CD630_05590 – Transcriptional regulator, ArsR family, Clostridioides difficile

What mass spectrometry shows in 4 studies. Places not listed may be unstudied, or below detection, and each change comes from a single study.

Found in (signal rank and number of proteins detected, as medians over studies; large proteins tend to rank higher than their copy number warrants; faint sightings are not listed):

cultured cells (Clostridioides difficile with Agathobacter rectalis)  #330 of 1700 (1 study)
cultured cells  #520 of 1600 (3 studies, 430 to 560)

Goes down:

spores of Clostridioides difficile 630 vs vegetative cells of Clostridioides difficile 630 grown in culture; spores vs vegetative cells: 4× (n=3)